## Homo sapiens RPL17-C18orf32 (Protein RPL17-C18orf32) [A0A0A6YYL6]

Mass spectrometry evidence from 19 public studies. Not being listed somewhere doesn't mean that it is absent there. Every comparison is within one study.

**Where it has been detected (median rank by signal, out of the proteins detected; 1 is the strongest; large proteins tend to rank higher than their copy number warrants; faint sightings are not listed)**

OKF6/TERT1 cells  rank 190 of 4100 (1 study)
T2 cells  rank 270 of 4700 (1 study)
NALM-6 cells  rank 370 of 8100 (1 study)
OMM2.3 cells  rank 280 of 3300 (1 study)
coronary artery smooth muscle cells  rank 370 of 3600 (2 studies, 290 to 440)
BPH1 cells  rank 260 of 1600 (1 study)
pancreatic islets  rank 450 of 4700 (1 study)
LNCaP-abl cells  rank 350 of 1900 (1 study)
SK-OV-3 cells  rank 300 of 1300 (2 studies, 110 to 500)
liver microtissues  rank 440 of 1300 (1 study)
cervical squamous cell carcinoma cells  rank 1300 of 6300 (1 study)
K029A cells  rank 1600 of 6600 (1 study)

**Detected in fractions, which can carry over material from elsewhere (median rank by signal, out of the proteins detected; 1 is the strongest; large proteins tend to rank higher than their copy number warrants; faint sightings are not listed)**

RPE-1 cells, cell-derived extracellular matrix  rank 64 of 1200 (1 study)
monocyte-derived macrophages, cell surface  rank 77 of 890 (1 study)
fetal cortex cerebroids, soluble ECM fraction  rank 260 of 2800 (1 study)
fetal cortex cerebroids, cellular CHAPS-soluble fraction  rank 500 of 2700 (1 study)
appendix, lysosome-enriched fraction  rank 490 of 2100 (1 study)

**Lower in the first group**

day 12 of hepatogenic differentiation vs day 0 undifferentiated — human induced pluripotent stem cells undergoing hepatogenic differentiation — 2.3-fold (n=4)
day 12 of HC3X differentiation vs day 0 undifferentiated — human induced pluripotent stem cells undergoing hepatogenic differentiation — 2.6-fold (n=4)
day 20 of HC3X differentiation vs day 0 undifferentiated — human induced pluripotent stem cells undergoing hepatogenic differentiation — 2.7-fold (n=4)

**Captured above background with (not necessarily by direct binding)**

EVI1 pull-down vs IgG control — anti-EVI1 RIME pull-downs from human HNT34 cells — 15-fold (n=2)